**PC P-18:0_22:5**

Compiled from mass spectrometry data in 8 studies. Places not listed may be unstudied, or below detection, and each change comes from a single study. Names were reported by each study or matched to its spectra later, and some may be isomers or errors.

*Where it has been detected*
- blood plasma (Mus musculus) [3 studies]
- dedifferentiated liposarcoma cells (Homo sapiens) [1 study]
- blood plasma (Homo sapiens) [1 study]
- HT-1080 cells (Homo sapiens) [1 study]
- heart (Mus musculus) [1 study]
- heart ventricle (Mus musculus) [1 study]

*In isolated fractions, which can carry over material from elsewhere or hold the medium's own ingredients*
- skeletal muscle, mitochondria (Homo sapiens) [1 study]
- kidney cortex, mitochondria (Rattus norvegicus) [1 study]

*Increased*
- blood plasma of 26-week-old female mice | alkylglycerol diet vs standard chow, in dilated cardiomyopathy | 18-fold (n=7)
- blood plasma of 26-week-old female mice | alkylglycerol diet vs standard chow, in non-transgenic mice | 18-fold (n=11)
- blood plasma of 26-week-old male mice | alkylglycerol diet vs standard chow, in dilated cardiomyopathy | 11-fold (n=8)
- ventricles of 26-week-old female mice | alkylglycerol diet vs standard chow, in dilated cardiomyopathy | 3.5-fold (n=7)
- ventricles of 26-week-old female mice | alkylglycerol diet vs standard chow, in non-transgenic mice | 5.8-fold (n=11)
- ventricles of 26-week-old male mice | alkylglycerol diet vs standard chow, in dilated cardiomyopathy | 3.2-fold (n=8)
- ventricles of 26-week-old male mice | alkylglycerol diet vs standard chow, in non-transgenic mice | 6.2-fold (n=7)

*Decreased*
- blood plasma of adult male FVB/NJ mice | streptozotocin-induced diabetes (16 weeks) vs non-diabetic vehicle | 1.7-fold (n=6)